## YJL055W (LOG family protein YJL055W), Saccharomyces cerevisiae [P47044]

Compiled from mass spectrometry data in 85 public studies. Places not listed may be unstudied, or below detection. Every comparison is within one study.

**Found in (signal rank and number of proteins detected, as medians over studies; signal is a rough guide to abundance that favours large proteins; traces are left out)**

- cultured cells  #880 of 3100 (77 studies, middle half 710 to 1100)
- colonies  #860 of 2500 (1 study)
- meiotic cells  #990 of 2600 (1 study)

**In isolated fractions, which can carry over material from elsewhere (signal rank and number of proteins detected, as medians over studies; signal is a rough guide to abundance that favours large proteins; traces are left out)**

- cultured cells, soluble fraction  #610 of 2700 (2 studies, 540 to 680)
- cultured cells, cytosol  #610 of 2600 (1 study)
- cultured cells, nucleus  #930 of 3300 (1 study)

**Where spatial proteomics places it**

- cytosol  yeast cells

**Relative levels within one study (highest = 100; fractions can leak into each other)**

- fractions of cultured cells: 50 kDa filter retentate 100, 100 kDa filter retentate 52, 30 kDa filter retentate 27
- fractions of cultured cells: cytosol 100, 3,000 g pellet 25, 1,000 g pellet 21, 6,000 g pellet 20, down to 78,000 g pellet 2

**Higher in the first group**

- Saccharomyces cerevisiae cells | 42 °C for 60 min vs 25 °C, Hsf1-depleted Msn2/4-deleted cells | 2.2x (n=3)
- Saccharomyces cerevisiae cells | 37 °C for 60 min vs 25 °C, Hsf1-depleted Msn2/4-deleted cells | 2x (n=3)
- clarified lysate of Saccharomyces cerevisiae BY4742 cells from log-phase culture | desiccated and rehydrated soluble fraction vs total lysate | 2.3x (n=3)

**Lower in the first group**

- whole cells of Saccharomyces cerevisiae strain BY4741 | oleate vs glucose as carbon source | 1.7x (n=4)

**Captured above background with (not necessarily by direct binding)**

- anti-HA pull-downs from Saccharomyces cerevisiae cell lysates | HA-PUB1 mutant N pull-down vs background control pull-down | 3.6x (n=5)

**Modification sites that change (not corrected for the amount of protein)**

- S107 phosphorylation (P47044): Saccharomyces cerevisiae cells grown in synthetic dextrose complete medium | rapamycin for 1 h vs untreated, in npr1 deletion cells | 3.6x higher (n=3)
- S107 phosphorylation (P47044): Saccharomyces cerevisiae wild-type cells grown in synthetic dextrose complete medium | nitrogen starvation vs exponential growth, wild type | 2.9x higher (n=6)
- S234 phosphorylation (P47044): Saccharomyces cerevisiae cells grown in SD medium | 8 days of starvation vs exponential growth, both untreated | quantified only in day 8 untreated (n=3)
- T115 phosphorylation (P47044): Saccharomyces cerevisiae cells grown in synthetic dextrose complete medium | rapamycin for 1 h vs untreated, in npr1 deletion cells | 2x higher (n=3)
- T115 phosphorylation (P47044): Saccharomyces cerevisiae cells grown in SD medium | 8 days of starvation vs exponential growth, both untreated | quantified only in day 8 untreated (n=3)
- T115 phosphorylation (P47044): Saccharomyces cerevisiae wild-type cells grown in synthetic dextrose complete medium | nitrogen starvation vs exponential growth, wild type | 1.6x higher (n=6)